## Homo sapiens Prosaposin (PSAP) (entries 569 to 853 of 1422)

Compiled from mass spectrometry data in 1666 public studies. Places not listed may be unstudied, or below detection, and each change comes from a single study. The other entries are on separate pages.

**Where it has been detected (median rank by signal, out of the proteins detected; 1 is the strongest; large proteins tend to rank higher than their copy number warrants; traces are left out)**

• OCI-AML2 cells; #880 of 5200 (2 studies, 630 to 1100)
• A549-ACE2 cells (Homo sapiens with Severe acute respiratory syndrome coronavirus 2); #920 of 5700 (3 studies, 760 to 4000)
• embryo; #420 of 1200 (1 study)
• KG-1a cells; #950 of 6000 (1 study)
• pancreatic tumor stroma; #540 of 1900 (1 study)
• maternal-fetal contact region; #430 of 1200 (1 study)
• iPSC-derived neurons; #1000 of 6800 (6 studies, 100 to 2200)
• AC16 cells (Homo sapiens with Severe acute respiratory syndrome coronavirus 2); #820 of 4400 (1 study)
• coronary artery; #370 of 880 (1 study)
• glioblastoma; #730 of 3400 (8 studies, middle half 160 to 810)
• MM6 cells; #960 of 5900 (1 study)
• NCI-H292 cells; #570 of 2000 (1 study)
• Caco-2 cells (Homo sapiens with Severe acute respiratory syndrome coronavirus 2); #900 of 5100 (4 studies, 310 to 1700)
• terminal ileum; #490 of 1500 (1 study)
• astrocytes (Homo sapiens with Human immunodeficiency virus 1 with Severe acute respiratory syndrome coronavirus 2); #940 of 5600 (1 study)
• KG-1 cells; #980 of 6000 (1 study)
• occipital artery; #820 of 4200 (1 study)
• NLF cells; #760 of 3600 (1 study)
• kidney organoids; #790 of 3800 (2 studies, 110 to 1500)
• PEO1 cells; #1000 of 6300 (1 study)
• pancreas; #760 of 3600 (6 studies, 58 to 910)
• astrocytes (Homo sapiens with Severe acute respiratory syndrome coronavirus 2); #960 of 5600 (1 study)
• THP-1 cells; #890 of 4800 (14 studies, middle half 480 to 1500)
• bronchial epithelial cells (Homo sapiens with Severe acute respiratory syndrome coronavirus 2); #950 of 5400 (1 study)
• HAP1 cells; #1100 of 7100 (9 studies, middle half 620 to 2500)
• HFFF-TERT fibroblasts (Homo sapiens with human cytomegalovirus); #990 of 5800 (1 study)
• saliva (microbial community with Homo sapiens); #460 of 1200 (2 studies, 200 to 730)
• chronic lymphocytic leukemia cells; #840 of 4000 (2 studies, 390 to 1300)
• MO3.13 cells; #590 of 2000 (3 studies, 230 to 1400)
• mammary epithelial and breast cancer cell lines; #870 of 4300 (1 study)
• left ventricle myocardium; #680 of 2700 (3 studies, 27 to 1200)
• memory T cells; #980 of 5500 (1 study)
• HEK293T cells (Homo sapiens with Severe acute respiratory syndrome coronavirus 2); #960 of 5200 (1 study)
• bronchial epithelial cells (Homo sapiens with Severe acute respiratory syndrome-related coronavirus); #980 of 5400 (1 study)
• HMy2.C1R cells; #1200 of 7700 (1 study)
• MCF7-TR cells; #480 of 1300 (1 study)
• foreskin fibroblasts; #730 of 3000 (3 studies, 100 to 1000)
• Huh7 cells (Homo sapiens with Poliovirus); #570 of 1800 (1 study)
• monocytes (Homo sapiens with Zika virus); #720 of 2800 (1 study)
• LNCaP cells; #1000 of 6000 (7 studies, 100 to 2600)
• LS1034 cells; #1200 of 7900 (1 study)
• skeletal muscle; #620 of 2100 (11 studies, middle half 350 to 1400)
• EGI-1 cells; #1000 of 5800 (1 study)
• adipose-derived stem cells; #750 of 3100 (1 study)
• germinal vesicle oocytes; #1100 of 6000 (1 study)
• RD cells; #1200 of 7700 (2 studies, 270 to 2200)
• SK-N-BE(2) cells; #1100 of 6600 (2 studies, 470 to 1800)
• LX-2 cells; #1200 of 7300 (2 studies, 340 to 2100)
• chorionic villus; #360 of 680 (1 study)
• metastatic tumor; #650 of 2100 (1 study)
• bronchoalveolar lavage fluid (Homo sapiens with Severe acute respiratory syndrome coronavirus 2); #380 of 720 (1 study)
• CuFi-5 cells; #870 of 3700 (1 study)
• frontal lobe; #780 of 3000 (1 study)
• DU145 cells; #1100 of 6200 (2 studies, 990 to 1300)
• alveoli; #540 of 1400 (1 study)
• 293T cells; #1100 of 5400 (2 studies, 590 to 1500)
• neuroblastoma cells; #900 of 3800 (1 study)
• SeAx cells; #860 of 3500 (1 study)
• ERα-CALUX cells; #1000 of 4700 (1 study)
• iPSC-derived cardiomyocyte differentiation culture; #970 of 4400 (1 study)
• IMR-90 cells; #1300 of 7500 (1 study)
• A1847 cells; #980 of 4400 (1 study)
• OSU-CLL cells; #430 of 840 (1 study)
• temporal artery; #960 of 4200 (1 study)
• SW480 cells; #1200 of 6700 (8 studies, middle half 530 to 2000)
• MOLM-13 cells; #1100 of 5800 (3 studies, 390 to 3000)
• T cells; #820 of 3000 (3 studies, 240 to 1100)
• SK-N-SH cells; #870 of 3300 (1 study)
• SU.86.86 cells; #1300 of 7900 (1 study)
• ovarian carcinoma; #1000 of 4400 (1 study)
• pericytes; #1200 of 6500 (1 study)
• Huh7 cells (Homo sapiens with Zika virus); #660 of 1800 (1 study)
• platelets; #900 of 3300 (6 studies, 380 to 2500)
• blood plasma; #360 of 520 (3 studies, 250 to 530)
• SiHa cells; #600 of 1400 (1 study)
• gastric tumor stroma; #620 of 1500 (1 study)
• glioma stem cells; #1300 of 7000 (3 studies, 210 to 2100)
• LS174T cells; #1100 of 4700 (2 studies, 560 to 1600)
• mammary gland; #490 of 950 (1 study)
• PNT1A cells; #1200 of 5300 (1 study)
• bone marrow stromal cells; #850 of 2800 (2 studies, 670 to 1000)
• Huh7 cells (Homo sapiens with SARS coronavirus); #1300 of 6500 (1 study)
• LN-229 cells; #710 of 2000 (2 studies, 300 to 1100)
• OVCAR-3 cells; #1400 of 7300 (3 studies, 120 to 2000)
• epidermal keratinocytes; #870 of 2900 (3 studies, 70 to 1300)
• LPS141 cells; #1500 of 8200 (1 study)
• QBI-293 cells; #1400 of 7000 (1 study)
• A2780 cells; #1300 of 6100 (4 studies, 350 to 3000)
• skeletal muscle fibers; #760 of 2200 (7 studies, 140 to 1100)
• thrombus; #780 of 2300 (1 study)
• kidney tubulointerstitium; #1400 of 6800 (1 study)
• H4 neuroglioma cells; #970 of 3500 (1 study)
• BE(2)-C cells; #1200 of 5400 (2 studies, 1200 to 1300)
• NALM-6 cells; #1500 of 8100 (1 study)
• peripheral blood mononuclear cells; #1300 of 6100 (4 studies, 730 to 1900)
• oral squamous cell carcinoma; #1100 of 4600 (1 study)
• NCI-H1975 cells; #1500 of 7900 (1 study)
• small airway; #860 of 2600 (1 study)
• HEK293T cells; #1200 of 5400 (37 studies, middle half 780 to 2400)
• Expi293F cells; #980 of 3400 (1 study)
• appendix; #770 of 2000 (1 study)
• CHP-212 cells; #750 of 1900 (1 study)
• H1299 cells; #1500 of 7300 (3 studies, 620 to 4100)
• pancreatic cancer cells; #1500 of 7000 (2 studies, 620 to 2300)
• right ventricle myocardium; #900 of 2600 (1 study)
• NCI-H23 cells; #1300 of 5400 (2 studies, 1000 to 1600)
• H1688 cells; #820 of 2200 (1 study)
• prostate tumor xenograft; #690 of 1500 (1 study)
• AML blasts; #1400 of 5800 (2 studies, 350 to 2400)
• SW620 cells; #1400 of 6500 (5 studies, 620 to 3900)
• dermal microvascular endothelial cells; #1500 of 6700 (2 studies, 480 to 2400)
• naive T cells; #1300 of 5400 (1 study)
• 293T cells (Homo sapiens with Severe acute respiratory syndrome coronavirus 2); #1600 of 7600 (1 study)
• lymph node; #810 of 2000 (1 study)
• CD8+ T cells; #830 of 2100 (2 studies, 430 to 1200)
• primary hepatocytes; #1300 of 4900 (3 studies, 310 to 1600)
• left atrial appendage; #850 of 2200 (1 study)
• HBEC3-KT cells; #1200 of 4600 (1 study)
• epidermis; #830 of 2100 (4 studies, 180 to 1300)
• soleus muscle; #1200 of 4700 (2 studies, 670 to 1800)
• olfactory bulb; #1000 of 3000 (2 studies, 670 to 1400)
• gastric tumor tissue immune cells; #750 of 1600 (1 study)
• meningioma; #680 of 1300 (2 studies, 74 to 1300)
• BT-20 cells; #1500 of 6000 (2 studies, 420 to 2500)
• NCI-H1568 cells; #1600 of 7200 (1 study)
• Huh7 cells (Homo sapiens with MERS coronavirus); #1600 of 6900 (1 study)
• T24 cells; #1500 of 6100 (2 studies, 790 to 2200)
• endometrial stromal cells; #690 of 1300 (1 study)
• iPSC-derived cortical neurons; #1400 of 5500 (2 studies, 350 to 2500)
• JHOC-5 cells; #1600 of 6900 (2 studies, 280 to 3000)
• mural thrombus; #820 of 1700 (1 study)
• ileal surface epithelium; #640 of 1100 (1 study)
• trigeminal ganglion; #940 of 2300 (1 study)
• T47D cells; #1200 of 3700 (6 studies, 380 to 3600)
• dermal lymphatic endothelial cells; #1400 of 4600 (1 study)
• decidua; #870 of 1900 (1 study)
• AMO-1 cells; #1300 of 3900 (2 studies, 810 to 1700)
• myotubes; #1000 of 2500 (3 studies, 140 to 1700)
• WI-38 cells; #1000 of 2500 (1 study)
• thyroid gland; #1300 of 4100 (2 studies, 540 to 2100)
• RKO cells; #1700 of 6500 (6 studies, 810 to 2700)
• DAOY cells; #1600 of 5900 (2 studies, 840 to 2300)
• CaOV3 cells; #1500 of 5000 (1 study)
• Ishikawa cells; #1500 of 5400 (2 studies, 1400 to 1600)
• A673 cells; #1600 of 5900 (2 studies, 1100 to 2100)
• intestinal organoid monolayers (Homo sapiens with microbial community); #1700 of 6300 (1 study)
• SW1463 cells; #1900 of 8600 (1 study)
• OECM-1 cells; #1700 of 6700 (1 study)
• MEL202 R625G-DEG cells; #1900 of 7900 (1 study)
• JSQ-3 cells; #1200 of 3300 (1 study)
• Ewing sarcoma xenograft tumors (Homo sapiens with Mus musculus); #1600 of 5600 (1 study)
• femoral artery; #1300 of 3600 (1 study)
• prostate cancer organoids; #1800 of 7100 (1 study)
• municipal wastewater influent (microbial community with Homo sapiens); #2100 of 9000 (1 study)
• follicular fluid; #680 of 980 (1 study)
• osteoblasts; #1800 of 7100 (1 study)
• intracellular in epithelial cells (Pseudomonas aeruginosa with Homo sapiens); #1400 of 4200 (1 study)
• tumor; #1700 of 6200 (1 study)
• Huh1 cells; #1700 of 5900 (2 studies, 1200 to 2200)
• CD8+ CAR-T cells; #1800 of 6400 (1 study)
• WPMY-1 cells; #1200 of 3100 (1 study)
• SK-N-SH cells (Homo sapiens with Japanese encephalitis virus); #1200 of 3200 (1 study)
• SK-N-SH cells (Homo sapiens with West Nile virus); #1300 of 3200 (1 study)
• GSC456 glioblastoma stem cells; #1900 of 7000 (1 study)
• 2-cell embryo; #1700 of 6100 (1 study)
• chorionic villi; #870 of 1500 (1 study)
• hCMEC/D3 cells; #1700 of 5500 (2 studies, 1200 to 2100)
• Calu-3 cells (Homo sapiens with Severe acute respiratory syndrome coronavirus 2); #1900 of 7400 (4 studies, 52 to 2500)
• colon organoids; #1600 of 4800 (2 studies, 320 to 2800)
• VCaP cells; #1800 of 6300 (2 studies, 700 to 2900)
• GP2d cells; #1800 of 6200 (1 study)
• B cells; #1600 of 4900 (2 studies, 1500 to 1700)
• esophageal epithelium; #1100 of 2500 (1 study)
• oocytes; #1000 of 1900 (1 study)
• midbrain organoids; #1500 of 4400 (2 studies, 1100 to 1900)
• OV81.2 cells; #2000 of 7200 (1 study)
• pancreatic β-like cell spheroids; #1100 of 2400 (1 study)
• pluripotent stem cell-derived neurons; #1500 of 4100 (1 study)
• nasal epithelium ALI culture; #1500 of 4300 (1 study)
• lymphoblastoid cells; #1400 of 3600 (2 studies, 1300 to 1500)
• UPMM2 cells; #1300 of 3000 (1 study)
• UM-UC-3 cells; #1500 of 4100 (2 studies, 900 to 2200)
• tonsil; #1700 of 5000 (1 study)
• diffuse intrinsic pontine glioma cells; #1400 of 3300 (1 study)
• OMM2.3 cells; #1400 of 3300 (1 study)
• stem cell-derived cerebral organoids; #1800 of 5600 (1 study)
• cardiac fibroblasts; #1600 of 3900 (1 study)
• CD4+ T cells; #2200 of 7700 (2 studies, 1000 to 3400)
• BT-549 cells; #2100 of 7000 (3 studies, 860 to 3800)
• cholangiocytes; #2200 of 7500 (1 study)
• DLD-1 cells; #1700 of 4600 (7 studies, 560 to 4300)
• KM12 cells; #1900 of 5500 (2 studies)
• KM12L4a cells; #1900 of 5600 (1 study)
• MDA-MB-435 cells; #1200 of 2000 (1 study)
• tumor pericytes; #1900 of 5600 (1 study)
• CD4+ CAR-T cells; #1900 of 5100 (1 study)
• D283 Med cells; #2600 of 9600 (1 study)
• mitral valve; #1400 of 3000 (1 study)
• SNU-387 cells; #2100 of 6300 (2 studies, 1800 to 2400)
• hippocampal graft (Homo sapiens with Mus musculus); #2300 of 7600 (1 study)
• MV4-11 cells; #2100 of 6300 (6 studies, 430 to 4300)
• adipocytes; #1600 of 3700 (2 studies, 480 to 2800)
• podocytes; #1300 of 2400 (1 study)
• SU-DIPGXIII cells; #1400 of 2600 (1 study)
• HepAD38 cells; #1800 of 4400 (1 study)
• VM-Cub-1 cells; #1300 of 2400 (1 study)
• brain organoids (Homo sapiens with Oropouche virus); #2000 of 5200 (1 study)
• blood; #1600 of 3400 (1 study)
• SCC61 cells; #1600 of 3300 (1 study)
• CHME3 cells; #1700 of 3800 (1 study)
• 92-1 cells; #1500 of 2900 (1 study)
• lung alveoli; #1100 of 1700 (1 study)
• HGEK-16 gingival keratinocytes (Homo sapiens with Aggregatibacter actinomycetemcomitans); #1600 of 3300 (1 study)
• RT-112 cells; #1400 of 2600 (2 studies, 1300 to 1500)
• HGEK-16 gingival keratinocytes (Homo sapiens with Aggregatibacter aphrophilus with Aggregatibacter actinomycetemcomitans); #1600 of 3300 (1 study)
• kidney tubules; #2000 of 5000 (1 study)
• HGEK-16 gingival keratinocytes (Homo sapiens with Aggregatibacter aphrophilus); #1600 of 3300 (1 study)
• ACH-3P cells; #1500 of 2600 (1 study)
• urothelial tumoroids; #1800 of 3800 (1 study)
• placental villi; #1700 of 3200 (1 study)
• OVCAR-8 cells; #2400 of 6300 (2 studies, 1400 to 3300)
• infrarenal aorta; #1400 of 2300 (1 study)
• embryoid bodies; #2500 of 7200 (1 study)
• T-ALL cells; #1400 of 2100 (1 study)
• SQ20B cells; #1700 of 3200 (1 study)
• dental plaque (microbial community with Homo sapiens); #1500 of 2500 (1 study)
• HCC1937 cells; #1900 of 4100 (1 study)
• HGEK-16 gingival keratinocytes; #1700 of 3100 (1 study)
• LNCaP AI cells; #2500 of 6700 (1 study)
• placental villi (Homo sapiens with Zika virus); #1700 of 3200 (1 study)
• iPSC-derived endothelial cells; #2500 of 6700 (1 study)
• HFF cells infected with parasites (Toxoplasma gondii with Homo sapiens); #1900 of 4000 (1 study)
• choroid plexus organoids; #2400 of 6300 (1 study)
• HMEC-1 cells; #1800 of 3300 (1 study)
• UPMM3 cells; #1800 of 3200 (1 study)
• pancreatic stroma; #1400 of 2000 (1 study)
• bone marrow stromal stem cells; #1900 of 3700 (1 study)
• 1411H cells; #1400 of 2100 (1 study)
• hepatic progenitor cells; #1800 of 3400 (1 study)
• UPMD2 cells; #1800 of 3200 (1 study)
• urothelial tumor cells; #1900 of 3700 (1 study)
• SCaBER cells; #2300 of 5400 (1 study)
• bile duct; #1700 of 2800 (2 studies, 320 to 3100)
• cartilage chondrocytes; #1800 of 3100 (1 study)
• THP-1 cells (Homo sapiens with Mycobacterium marinum); #1800 of 3100 (1 study)
• OVSAHO cells; #2300 of 5000 (1 study)
• trophectoderm-like cells; #3100 of 8600 (1 study)
• teratoma; #2000 of 3400 (1 study)
• OE19 cells; #1900 of 3200 (1 study)
• Patu-T cells; #1800 of 2800 (1 study)
• OMM2.5 cells; #2000 of 3400 (1 study)
• SW480 and SW620 cells; #2100 of 3700 (1 study)
• Flp-In T-REx 293 cells; #3200 of 8300 (1 study)
• transplanted colon organoids; #2400 of 4700 (1 study)
• bone marrow mesenchymal stem cells; #2400 of 4400 (2 studies, 1000 to 3700)
• MDA-MB-415 cells; #2300 of 4000 (1 study)
• osteosarcoma cells; #3000 of 7100 (1 study)
• BT-474 cells; #2800 of 6100 (3 studies, 140 to 3000)
• nasal epithelium ALI culture (Homo sapiens with Severe acute respiratory syndrome coronavirus 2); #2400 of 4300 (1 study)
• iPSC-derived cardioids; #2600 of 4600 (1 study)
• MUTZ-3 cells; #2500 of 4200 (1 study)
• ChiPS4 cells; #2400 of 3900 (1 study)
• T-REx-293 cells; #3700 of 8900 (1 study)
• olfactory mucosa; #2300 of 3300 (1 study)
• RERF-LC-KJ cells; #2300 of 3300 (1 study)
• MDA-MB-231-LM2 cells; #3000 of 5600 (1 study)
• bladder cancer cell lines; #2900 of 4900 (1 study)
• AML cells; #3200 of 6000 (3 studies, 140 to 3200)
• giant cell tumor of bone cells; #3500 of 7000 (1 study)
• KURAMOCHI cells; #3000 of 5100 (1 study)
• A549 cells (Homo sapiens with Influenza B virus); #3100 of 5300 (1 study)
• cultured breast cell line; #3800 of 6900 (1 study)
• naive pluripotent stem cells; #3000 of 4300 (1 study)
• TIG-3 cells; #3800 of 6700 (1 study)
• anterior lens capsule; #3500 of 5500 (1 study)

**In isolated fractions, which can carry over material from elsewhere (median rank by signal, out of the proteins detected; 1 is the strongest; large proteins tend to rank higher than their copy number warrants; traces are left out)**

• engineered vascular tissue, soluble extract; #8 of 8100 (1 study)
• HCC4011 cells, culture medium; #3 of 850 (1 study)
• JEG-3 cells, extracellular vesicles (Homo sapiens with Zika virus); #6 of 1600 (1 study)
• K562 cells, lysosomes; #11 of 3700 (1 study)
• JEG-3 cells, extracellular vesicles; #8 of 1600 (1 study)
• SK-N-BE(2)-C cells, plasma membrane; #18 of 4900 (1 study)
• ARPE-19 cells, early endosomes; #20 of 2600 (1 study)
• A549 cells, early endosomes (Homo sapiens with Influenza A virus); #36 of 7400 (1 study)
• ARPE-19 cells, late endosomes; #21 of 2400 (1 study)
• substantia nigra, neuromelanin granules; #19 of 1800 (1 study)